Title: Pseudomonas aeruginosa PA1064, Lipoprotein

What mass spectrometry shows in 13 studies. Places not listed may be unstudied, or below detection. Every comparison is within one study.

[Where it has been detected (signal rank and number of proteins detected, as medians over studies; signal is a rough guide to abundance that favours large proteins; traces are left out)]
- cultured cells; #830 of 2800 (9 studies, middle half 700 to 930)
- cultured cells (Pseudomonas aeruginosa with Pseudomonas phage phiKZ); #990 of 3000 (2 studies, 740 to 1200)
- cultured cells (Pseudomonas aeruginosa with Pseudomonas phage WCHPA-P1); #1100 of 3400 (1 study)
- intracellular in epithelial cells (Pseudomonas aeruginosa with Homo sapiens); #1900 of 4200 (1 study)

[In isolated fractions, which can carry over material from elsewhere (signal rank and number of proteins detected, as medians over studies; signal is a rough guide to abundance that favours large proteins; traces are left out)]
- cultured cells, extracellular vesicles; #320 of 1200 (1 study)

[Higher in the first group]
- carbenicillin (4 h) vs untreated 4 h control [Pseudomonas aeruginosa clinical isolate LESB58 grown in cation-adjusted Mueller-Hinton broth]: 2.1-fold (n=4)
- oxaborole-resistant mutant 5 vs wild type [Pseudomonas aeruginosa cultured in LB medium to early stationary phase]: 2.2-fold (n=4)
- oxaborole-resistant mutant 7 vs wild type [Pseudomonas aeruginosa cultured in LB medium to early stationary phase]: 2.1-fold (n=4)
- oxaborole-resistant mutant 10 vs wild type [Pseudomonas aeruginosa cultured in LB medium to early stationary phase]: 2.1-fold (n=4)
- oxaborole-resistant mutant 11 vs wild type [Pseudomonas aeruginosa cultured in LB medium to early stationary phase]: 2.2-fold (n=4)

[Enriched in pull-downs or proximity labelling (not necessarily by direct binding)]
- heme probe IW02 vs DMSO [probe-labelled, biotin-enriched proteins from Pseudomonas aeruginosa PAO1 cells]: 4.2-fold (n=4)